# PF3D7_1402200 Cytochrome c oxidase subunit ApiCOX19, putative, Plasmodium falciparum

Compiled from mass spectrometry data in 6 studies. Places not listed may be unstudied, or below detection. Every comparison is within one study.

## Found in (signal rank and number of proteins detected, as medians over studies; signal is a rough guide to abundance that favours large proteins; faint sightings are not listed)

  cultured cells (Plasmodium falciparum with Homo sapiens)	rank 310 of 2500 (1 study)
  stage V gametocytes	rank 540 of 2300 (1 study)
  gametocytes	rank 930 of 4300 (1 study)
  cultured cells	rank 1900 of 3800 (2 studies, 1300 to 2400)
  asexual blood stage (Plasmodium falciparum with Homo sapiens)	rank 3500 of 5900 (1 study)

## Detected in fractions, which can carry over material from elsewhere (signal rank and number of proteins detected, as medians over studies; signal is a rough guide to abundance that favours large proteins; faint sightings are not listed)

  gametocytes, 35-45% sucrose fraction	rank 220 of 1700 (1 study)
  gametocytes, 45-60% sucrose fraction	rank 340 of 1700 (1 study)

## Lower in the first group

  GD1 knockout vs wild type, day 5 [Plasmodium falciparum gametocytes in cultured human red blood cells]: 1.8× (n=5)